Whole-cell proteome of wild-type R1 mouse embryonic stem cells (rows 1–198 of 7157)

Whole-cell protein extracts from the wild-type R1 mouse embryonic stem cell line were digested and split into three fractions by strong anion exchange before label-free LC-MS/MS. The line served as the parental background for cells engineered to express proximity-labelling fusions of the Polycomb catalytic subunits EZH2 (PRC2) and RNF2 (PRC1). The profile is therefore a baseline of what these cells contain.

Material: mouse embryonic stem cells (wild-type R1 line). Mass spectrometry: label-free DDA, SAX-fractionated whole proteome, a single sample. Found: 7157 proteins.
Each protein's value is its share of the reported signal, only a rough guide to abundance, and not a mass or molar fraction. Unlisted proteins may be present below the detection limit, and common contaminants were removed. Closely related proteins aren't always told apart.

{"rank": 1, "gene name": "Hsp90aa1", "name": "Heat shock protein HSP 90-alpha", "share (%)": 1.6}
{"rank": 2, "gene name": "H4c1", "name": "Histone H4", "share (%)": 1.1}
{"rank": 3, "gene name": "Eef1a1", "name": "Elongation factor 1-alpha 1", "share (%)": 1}
{"rank": 4, "gene name": "Hsp90ab1", "name": "Heat shock protein HSP 90-beta", "share (%)": 1}
{"rank": 5, "gene name": "Hist1h2bp/H2bc4/H2bc18/…", "name": "Histone H2B type 1-P", "share (%)": 0.99}
{"rank": 6, "gene name": "Hspa8", "name": "Heat shock cognate 71 kDa protein", "share (%)": 0.96}
{"rank": 7, "gene name": "Gapdh", "name": "Glyceraldehyde-3-phosphate dehydrogenase", "share (%)": 0.94}
{"rank": 8, "gene name": "Actg1", "name": "Actin, cytoplasmic 2", "share (%)": 0.87}
{"rank": 9, "gene name": "Eno1", "name": "Alpha-enolase", "share (%)": 0.78}
{"rank": 10, "gene name": "Pkm", "name": "Pyruvate kinase PKM", "share (%)": 0.78}
{"rank": 11, "gene name": "Tuba1c", "name": "Tubulin alpha-1C chain", "share (%)": 0.74}
{"rank": 12, "gene name": "Eef2", "name": "Elongation factor 2", "share (%)": 0.73}
{"rank": 13, "gene name": "Ncl", "name": "Nucleolin", "share (%)": 0.7}
{"rank": 14, "gene name": "Tubb4b", "name": "Tubulin beta-4B chain", "share (%)": 0.69}
{"rank": 15, "gene name": "H2ac20/Hist2h2aa1", "name": "Histone H2A type 2-C", "share (%)": 0.62}
{"rank": 16, "gene name": "Ppia", "name": "Peptidyl-prolyl cis-trans isomerase A", "share (%)": 0.62}
{"rank": 17, "gene name": "Hspd1", "name": "60 kDa heat shock protein, mitochondrial", "share (%)": 0.48}
{"rank": 18, "gene name": "Atp5f1b", "name": "ATP synthase F(1) complex catalytic subunit beta, mitochondrial", "share (%)": 0.38}
{"rank": 19, "gene name": "Hspa4", "name": "Heat shock 70 kDa protein 4", "share (%)": 0.37}
{"rank": 20, "gene name": "Ywhae", "name": "14-3-3 protein epsilon", "share (%)": 0.36}
{"rank": 21, "gene name": "Ldha", "name": "L-lactate dehydrogenase A chain", "share (%)": 0.34}
{"rank": 22, "gene name": "Prdx1", "name": "Peroxiredoxin-1", "share (%)": 0.34}
{"rank": 23, "gene name": "Eif4a1", "name": "Eukaryotic initiation factor 4A-I", "share (%)": 0.33}
{"rank": 24, "gene name": "Rack1", "name": "Small ribosomal subunit protein RACK1", "share (%)": 0.33}
{"rank": 25, "gene name": "Trim28", "name": "Transcription intermediary factor 1-beta", "share (%)": 0.33}
{"rank": 26, "gene name": "Cct3", "name": "T-complex protein 1 subunit gamma", "share (%)": 0.32}
{"rank": 27, "gene name": "Rpl4", "name": "Large ribosomal subunit protein uL4", "share (%)": 0.31}
{"rank": 28, "gene name": "Npm1", "name": "Nucleophosmin", "share (%)": 0.31}
{"rank": 29, "gene name": "Hnrnpa2b1", "name": "Heterogeneous nuclear ribonucleoproteins A2/B1", "share (%)": 0.29}
{"rank": 30, "gene name": "Pgam1", "name": "Phosphoglycerate mutase 1", "share (%)": 0.28}
{"rank": 31, "gene name": "Kpnb1", "name": "Importin subunit beta-1", "share (%)": 0.27}
{"rank": 32, "gene name": "Cltc", "name": "Clathrin heavy chain 1", "share (%)": 0.27}
{"rank": 33, "gene name": "Cct5", "name": "T-complex protein 1 subunit epsilon", "share (%)": 0.27}
{"rank": 34, "gene name": "Hnrnpu", "name": "Heterogeneous nuclear ribonucleoprotein U", "share (%)": 0.27}
{"rank": 35, "gene name": "Cct8", "name": "T-complex protein 1 subunit theta", "share (%)": 0.26}
{"rank": 36, "gene name": "Ptma", "name": "Prothymosin alpha", "share (%)": 0.26}
{"rank": 37, "gene name": "Mybbp1a", "name": "Myb-binding protein 1A", "share (%)": 0.26}
{"rank": 38, "gene name": "Hnrnpa3", "name": "Heterogeneous nuclear ribonucleoprotein A3", "share (%)": 0.25}
{"rank": 39, "gene name": "Pgk1", "name": "Phosphoglycerate kinase 1", "share (%)": 0.25}
{"rank": 40, "gene name": "Cfl1", "name": "Cofilin-1", "share (%)": 0.25}
{"rank": 41, "gene name": "Eef1g", "name": "Elongation factor 1-gamma", "share (%)": 0.25}
{"rank": 42, "gene name": "Cct2", "name": "T-complex protein 1 subunit beta", "share (%)": 0.25}
{"rank": 43, "gene name": "Lmnb1", "name": "Lamin-B1", "share (%)": 0.25}
{"rank": 44, "gene name": "Rps8", "name": "Small ribosomal subunit protein eS8", "share (%)": 0.25}
{"rank": 45, "gene name": "Mif", "name": "Macrophage migration inhibitory factor", "share (%)": 0.24}
{"rank": 46, "gene name": "Cct6a", "name": "T-complex protein 1 subunit zeta", "share (%)": 0.24}
{"rank": 47, "gene name": "Nme2", "name": "Nucleoside diphosphate kinase B", "share (%)": 0.24}
{"rank": 48, "gene name": "Ran", "name": "GTP-binding nuclear protein Ran", "share (%)": 0.24}
{"rank": 49, "gene name": "Pabpc1", "name": "Polyadenylate-binding protein 1", "share (%)": 0.24}
{"rank": 50, "gene name": "Gart", "name": "Trifunctional purine biosynthetic protein adenosine-3", "share (%)": 0.24}
{"rank": 51, "gene name": "Hnrnpk", "name": "Heterogeneous nuclear ribonucleoprotein K", "share (%)": 0.24}
{"rank": 52, "gene name": "Rpl3", "name": "Large ribosomal subunit protein uL3", "share (%)": 0.24}
{"rank": 53, "gene name": "H3c2", "name": "Histone H3.2", "share (%)": 0.23}
{"rank": 54, "gene name": "Actn4", "name": "Actinin alpha 4", "share (%)": 0.23}
{"rank": 55, "gene name": "Rpl7", "name": "Large ribosomal subunit protein uL30", "share (%)": 0.23}
{"rank": 56, "gene name": "Rpsa", "name": "Small ribosomal subunit protein uS2", "share (%)": 0.23}
{"rank": 57, "gene name": "Rpl6", "name": "Large ribosomal subunit protein eL6", "share (%)": 0.23}
{"rank": 58, "gene name": "Parp1", "name": "Poly [ADP-ribose] polymerase", "share (%)": 0.23}
{"rank": 59, "gene name": "Fkbp4", "name": "Peptidyl-prolyl cis-trans isomerase FKBP4", "share (%)": 0.22}
{"rank": 60, "gene name": "Nasp", "name": "Nuclear autoantigenic sperm protein", "share (%)": 0.22}
{"rank": 61, "gene name": "Atp5f1a", "name": "ATP synthase F(1) complex subunit alpha, mitochondrial", "share (%)": 0.22}
{"rank": 62, "gene name": "Gdi2", "name": "Rab GDP dissociation inhibitor beta", "share (%)": 0.22}
{"rank": 63, "gene name": "Tkt", "name": "Transketolase", "share (%)": 0.22}
{"rank": 64, "gene name": "Rpl5", "name": "Large ribosomal subunit protein uL18", "share (%)": 0.22}
{"rank": 65, "gene name": "Aldoa", "name": "Fructose-bisphosphate aldolase", "share (%)": 0.22}
{"rank": 66, "gene name": "Ddx5", "name": "Probable ATP-dependent RNA helicase DDX5", "share (%)": 0.22}
{"rank": 67, "gene name": "Ipo5", "name": "Importin-5", "share (%)": 0.21}
{"rank": 68, "gene name": "Rps3", "name": "Small ribosomal subunit protein uS3", "share (%)": 0.21}
{"rank": 69, "gene name": "Rpl15", "name": "Large ribosomal subunit protein eL15", "share (%)": 0.21}
{"rank": 70, "gene name": "Stip1", "name": "Stress-induced-phosphoprotein 1", "share (%)": 0.2}
{"rank": 71, "gene name": "Serbp1", "name": "SERPINE1 mRNA-binding protein 1", "share (%)": 0.2}
{"rank": 72, "gene name": "Ywhaz", "name": "14-3-3 protein zeta/delta", "share (%)": 0.2}
{"rank": 73, "gene name": "Rps3a", "name": "Small ribosomal subunit protein eS1", "share (%)": 0.2}
{"rank": 74, "gene name": "Hspa9", "name": "Stress-70 protein, mitochondrial", "share (%)": 0.2}
{"rank": 75, "gene name": "Aars1", "name": "Alanine--tRNA ligase, cytoplasmic", "share (%)": 0.2}
{"rank": 76, "gene name": "Hsp90b1", "name": "Endoplasmin", "share (%)": 0.19}
{"rank": 77, "gene name": "Asns", "name": "Asparagine synthetase [glutamine-hydrolyzing]", "share (%)": 0.19}
{"rank": 78, "gene name": "Vcp", "name": "Transitional endoplasmic reticulum ATPase", "share (%)": 0.19}
{"rank": 79, "gene name": "Hnrnpf", "name": "Heterogeneous nuclear ribonucleoprotein F", "share (%)": 0.19}
{"rank": 80, "gene name": "Slc25a5", "name": "ADP/ATP translocase 2", "share (%)": 0.19}
{"rank": 81, "gene name": "Cacybp", "name": "Calcyclin-binding protein", "share (%)": 0.19}
{"rank": 82, "gene name": "Eprs1", "name": "Bifunctional glutamate/proline--tRNA ligase", "share (%)": 0.19}
{"rank": 83, "gene name": "Dync1h1", "name": "Cytoplasmic dynein 1 heavy chain 1", "share (%)": 0.19}
{"rank": 84, "gene name": "Ddx3x", "name": "ATP-dependent RNA helicase DDX3X", "share (%)": 0.19}
{"rank": 85, "gene name": "Rps2", "name": "Small ribosomal subunit protein uS5", "share (%)": 0.19}
{"rank": 86, "gene name": "Set", "name": "Protein SET", "share (%)": 0.19}
{"rank": 87, "gene name": "Hnrnpa1", "name": "Heterogeneous nuclear ribonucleoprotein A1", "share (%)": 0.18}
{"rank": 88, "gene name": "Tcp1", "name": "T-complex protein 1 subunit alpha", "share (%)": 0.18}
{"rank": 89, "gene name": "Eif5a", "name": "Eukaryotic translation initiation factor 5A-1", "share (%)": 0.18}
{"rank": 90, "gene name": "Cct4", "name": "T-complex protein 1 subunit delta", "share (%)": 0.17}
{"rank": 91, "gene name": "Msh6", "name": "DNA mismatch repair protein Msh6", "share (%)": 0.17}
{"rank": 92, "gene name": "Eif4a3", "name": "Eukaryotic initiation factor 4A-III", "share (%)": 0.17}
{"rank": 93, "gene name": "Uba1", "name": "Ubiquitin-like modifier-activating enzyme 1", "share (%)": 0.17}
{"rank": 94, "gene name": "Hmgb2", "name": "High mobility group protein B2", "share (%)": 0.17}
{"rank": 95, "gene name": "Rplp0", "name": "Large ribosomal subunit protein uL10", "share (%)": 0.17}
{"rank": 96, "gene name": "Tubb5", "name": "Tubulin beta-5 chain", "share (%)": 0.17}
{"rank": 97, "gene name": "Rps4x", "name": "Small ribosomal subunit protein eS4", "share (%)": 0.17}
{"rank": 98, "gene name": "Rpl7a", "name": "Large ribosomal subunit protein eL8", "share (%)": 0.17}
{"rank": 99, "gene name": "Rpl23a", "name": "Large ribosomal subunit protein uL23", "share (%)": 0.17}
{"rank": 100, "gene name": "Calr", "name": "Calreticulin", "share (%)": 0.16}
{"rank": 101, "gene name": "Top2a", "name": "DNA topoisomerase 2-alpha", "share (%)": 0.16}
{"rank": 102, "gene name": "Pcbp1", "name": "Poly(rC)-binding protein 1", "share (%)": 0.16}
{"rank": 103, "gene name": "Pcna", "name": "Proliferating cell nuclear antigen", "share (%)": 0.16}
{"rank": 104, "gene name": "Rps9", "name": "Small ribosomal subunit protein uS4", "share (%)": 0.16}
{"rank": 105, "gene name": "Rplp2", "name": "Large ribosomal subunit protein P2", "share (%)": 0.16}
{"rank": 106, "gene name": "Xpo1", "name": "Exportin-1", "share (%)": 0.16}
{"rank": 107, "gene name": "Eef1b", "name": "Elongation factor 1-beta", "share (%)": 0.16}
{"rank": 108, "gene name": "Dhx9", "name": "ATP-dependent RNA helicase A", "share (%)": 0.16}
{"rank": 109, "gene name": "H1-1", "name": "Histone H1.1", "share (%)": 0.16}
{"rank": 110, "gene name": "Prpf8", "name": "Pre-mRNA-processing-splicing factor 8", "share (%)": 0.16}
{"rank": 111, "gene name": "Ddx21", "name": "Nucleolar RNA helicase 2", "share (%)": 0.16}
{"rank": 112, "gene name": "Ywhaq", "name": "14-3-3 protein theta", "share (%)": 0.16}
{"rank": 113, "gene name": "Paics", "name": "Bifunctional phosphoribosylaminoimidazole carboxylase/phosphoribosylaminoimidazole succinocarboxamide synthetase", "share (%)": 0.15}
{"rank": 114, "gene name": "Rplp1", "name": "Large ribosomal subunit protein P1", "share (%)": 0.15}
{"rank": 115, "gene name": "Fasn", "name": "Fatty acid synthase", "share (%)": 0.15}
{"rank": 116, "gene name": "Rps5", "name": "Small ribosomal subunit protein uS7", "share (%)": 0.15}
{"rank": 117, "gene name": "Pa2g4", "name": "Proliferation-associated protein 2G4", "share (%)": 0.15}
{"rank": 118, "gene name": "Pdia3", "name": "Protein disulfide-isomerase A3", "share (%)": 0.15}
{"rank": 119, "gene name": "Tpi1", "name": "Triosephosphate isomerase", "share (%)": 0.15}
{"rank": 120, "gene name": "Snrnp200", "name": "U5 small nuclear ribonucleoprotein 200 kDa helicase", "share (%)": 0.15}
{"rank": 121, "gene name": "Lap3", "name": "Cytosol aminopeptidase", "share (%)": 0.15}
{"rank": 122, "gene name": "Hk2", "name": "Hexokinase-2", "share (%)": 0.15}
{"rank": 123, "gene name": "Rps19", "name": "Small ribosomal subunit protein eS19", "share (%)": 0.15}
{"rank": 124, "gene name": "Hspa5", "name": "Endoplasmic reticulum chaperone BiP", "share (%)": 0.15}
{"rank": 125, "gene name": "Ahcy", "name": "Adenosylhomocysteinase", "share (%)": 0.15}
{"rank": 126, "gene name": "Hnrnpl", "name": "RRM domain-containing protein", "share (%)": 0.15}
{"rank": 127, "gene name": "Rpl10a", "name": "Ribosomal protein", "share (%)": 0.15}
{"rank": 128, "gene name": "Hspe1", "name": "10 kDa heat shock protein, mitochondrial", "share (%)": 0.15}
{"rank": 129, "gene name": "Cse1l", "name": "Exportin-2", "share (%)": 0.15}
{"rank": 130, "gene name": "Rps13", "name": "Small ribosomal subunit protein uS15", "share (%)": 0.14}
{"rank": 131, "gene name": "Uba52", "name": "Ubiquitin-ribosomal protein eL40 fusion protein", "share (%)": 0.14}
{"rank": 132, "gene name": "Impdh2", "name": "Inosine-5'-monophosphate dehydrogenase 2", "share (%)": 0.14}
{"rank": 133, "gene name": "Atic", "name": "Bifunctional purine biosynthesis protein ATIC", "share (%)": 0.14}
{"rank": 134, "gene name": "Myh9", "name": "Myosin-9", "share (%)": 0.14}
{"rank": 135, "gene name": "Rbbp7", "name": "Histone-binding protein RBBP7", "share (%)": 0.14}
{"rank": 136, "gene name": "Ppp1ca", "name": "Serine/threonine-protein phosphatase PP1-alpha catalytic subunit", "share (%)": 0.14}
{"rank": 137, "gene name": "Cct7", "name": "T-complex protein 1 subunit eta", "share (%)": 0.13}
{"rank": 138, "gene name": "P4hb", "name": "Protein disulfide-isomerase", "share (%)": 0.13}
{"rank": 139, "gene name": "Mthfd1", "name": "C-1-tetrahydrofolate synthase, cytoplasmic", "share (%)": 0.13}
{"rank": 140, "gene name": "Hmgb1", "name": "High mobility group protein B1", "share (%)": 0.13}
{"rank": 141, "gene name": "Ddb1", "name": "DNA damage-binding protein 1", "share (%)": 0.13}
{"rank": 142, "gene name": "Mcm5", "name": "DNA replication licensing factor MCM5", "share (%)": 0.13}
{"rank": 143, "gene name": "Ddx39a", "name": "ATP-dependent RNA helicase DDX39A", "share (%)": 0.13}
{"rank": 144, "gene name": "H1-2", "name": "Histone H1.2", "share (%)": 0.13}
{"rank": 145, "gene name": "Msh2", "name": "DNA mismatch repair protein Msh2", "share (%)": 0.13}
{"rank": 146, "gene name": "Gars1", "name": "Glycine--tRNA ligase", "share (%)": 0.13}
{"rank": 147, "gene name": "Ppp2r1a", "name": "Serine/threonine-protein phosphatase 2A 65 kDa regulatory subunit A alpha isoform", "share (%)": 0.13}
{"rank": 148, "gene name": "Gpi", "name": "Glucose-6-phosphate isomerase", "share (%)": 0.13}
{"rank": 149, "gene name": "Tdh", "name": "L-threonine 3-dehydrogenase, mitochondrial", "share (%)": 0.13}
{"rank": 150, "gene name": "Rps6", "name": "Small ribosomal subunit protein eS6", "share (%)": 0.13}
{"rank": 151, "gene name": "Mcm7", "name": "DNA replication licensing factor MCM7", "share (%)": 0.12}
{"rank": 152, "gene name": "Ptbp1", "name": "Polypyrimidine tract-binding protein 1", "share (%)": 0.12}
{"rank": 153, "gene name": "Phb1", "name": "Prohibitin 1", "share (%)": 0.12}
{"rank": 154, "gene name": "Sptan1", "name": "Spectrin alpha chain, non-erythrocytic 1", "share (%)": 0.12}
{"rank": 155, "gene name": "Hnrnpd", "name": "Heterogeneous nuclear ribonucleoprotein D0", "share (%)": 0.12}
{"rank": 156, "gene name": "Rps12", "name": "Small ribosomal subunit protein eS12", "share (%)": 0.12}
{"rank": 157, "gene name": "Ctnna1", "name": "Catenin alpha-1", "share (%)": 0.12}
{"rank": 158, "gene name": "Eif3a", "name": "Eukaryotic translation initiation factor 3 subunit A", "share (%)": 0.12}
{"rank": 159, "gene name": "G3bp1", "name": "Ras GTPase-activating protein-binding protein 1", "share (%)": 0.12}
{"rank": 160, "gene name": "Cand1", "name": "Cullin-associated NEDD8-dissociated protein 1", "share (%)": 0.12}
{"rank": 161, "gene name": "Nap1l1", "name": "Nucleosome assembly protein 1-like 1", "share (%)": 0.12}
{"rank": 162, "gene name": "Nedd4", "name": "E3 ubiquitin-protein ligase NEDD4", "share (%)": 0.12}
{"rank": 163, "gene name": "Mcm6", "name": "DNA replication licensing factor MCM6", "share (%)": 0.12}
{"rank": 164, "gene name": "Ssb", "name": "Lupus La protein homolog", "share (%)": 0.12}
{"rank": 165, "gene name": "Canx", "name": "Calnexin", "share (%)": 0.12}
{"rank": 166, "gene name": "Tubb2b", "name": "Tubulin beta-2B chain", "share (%)": 0.12}
{"rank": 167, "gene name": "H2az2/H2az1", "name": "Histone H2A.V", "share (%)": 0.12}
{"rank": 168, "gene name": "Abce1", "name": "ATP-binding cassette sub-family E member 1", "share (%)": 0.12}
{"rank": 169, "gene name": "Rars1", "name": "Arginine--tRNA ligase, cytoplasmic", "share (%)": 0.12}
{"rank": 170, "gene name": "Cbx3", "name": "Chromobox protein homolog 3", "share (%)": 0.12}
{"rank": 171, "gene name": "Snd1", "name": "Staphylococcal nuclease domain-containing protein 1", "share (%)": 0.11}
{"rank": 172, "gene name": "Fkbp3", "name": "Peptidyl-prolyl cis-trans isomerase FKBP3", "share (%)": 0.11}
{"rank": 173, "gene name": "Mdh2", "name": "Malate dehydrogenase, mitochondrial", "share (%)": 0.11}
{"rank": 174, "gene name": "Psmd2", "name": "26S proteasome non-ATPase regulatory subunit 2", "share (%)": 0.11}
{"rank": 175, "gene name": "Hnrnpm", "name": "Heterogeneous nuclear ribonucleoprotein M", "share (%)": 0.11}
{"rank": 176, "gene name": "Sfpq", "name": "Splicing factor, proline- and glutamine-rich", "share (%)": 0.11}
{"rank": 177, "gene name": "Lars1", "name": "Leucine--tRNA ligase, cytoplasmic", "share (%)": 0.11}
{"rank": 178, "gene name": "Nsun2", "name": "RNA cytosine C(5)-methyltransferase NSUN2", "share (%)": 0.11}
{"rank": 179, "gene name": "Sae1", "name": "SUMO-activating enzyme subunit 1", "share (%)": 0.11}
{"rank": 180, "gene name": "Hspb1", "name": "Heat shock protein beta-1", "share (%)": 0.11}
{"rank": 181, "gene name": "Arhgdia", "name": "Rho GDP-dissociation inhibitor 1", "share (%)": 0.11}
{"rank": 182, "gene name": "Ppa1", "name": "Inorganic pyrophosphatase", "share (%)": 0.11}
{"rank": 183, "gene name": "Akr1b1", "name": "Aldo-keto reductase family 1 member B1", "share (%)": 0.11}
{"rank": 184, "gene name": "Mcm2", "name": "DNA replication licensing factor MCM2", "share (%)": 0.11}
{"rank": 185, "gene name": "Rpl18", "name": "Large ribosomal subunit protein eL18", "share (%)": 0.11}
{"rank": 186, "gene name": "Mcm4", "name": "DNA replication licensing factor MCM4", "share (%)": 0.11}
{"rank": 187, "gene name": "Flna", "name": "Filamin-A", "share (%)": 0.11}
{"rank": 188, "gene name": "Mcm3", "name": "DNA replication licensing factor MCM3", "share (%)": 0.11}
{"rank": 189, "gene name": "Rps7", "name": "Small ribosomal subunit protein eS7", "share (%)": 0.11}
{"rank": 190, "gene name": "Vdac1", "name": "Non-selective voltage-gated ion channel VDAC1", "share (%)": 0.11}
{"rank": 191, "gene name": "Eif3b", "name": "Eukaryotic translation initiation factor 3 subunit B", "share (%)": 0.11}
{"rank": 192, "gene name": "Matr3", "name": "Matrin-3", "share (%)": 0.11}
{"rank": 193, "gene name": "Hnrnpc", "name": "Heterogeneous nuclear ribonucleoproteins C1/C2", "share (%)": 0.11}
{"rank": 194, "gene name": "Rpl24", "name": "Large ribosomal subunit protein eL24", "share (%)": 0.11}
{"rank": 195, "gene name": "Ezr", "name": "Ezrin", "share (%)": 0.1}
{"rank": 196, "gene name": "Ruvbl1", "name": "RuvB-like 1", "share (%)": 0.1}
{"rank": 197, "gene name": "Kars1", "name": "Lysine--tRNA ligase", "share (%)": 0.1}
{"rank": 198, "gene name": "Phb2", "name": "Prohibitin-2", "share (%)": 0.1}

The most abundant proteins are chaperones (HSP90, HSC70, the CCT chaperonin), core histones, translation factors and glycolytic enzymes such as GAPDH, enolase, pyruvate kinase and lactate dehydrogenase A, as expected for fast-growing, largely glycolytic stem cells. Nucleolar and nuclear proteins such as nucleolin, nucleophosmin, MYBBP1A and the corepressor TRIM28 also rank high, reflecting the large nucleoli and active ribosome biogenesis of embryonic stem cells.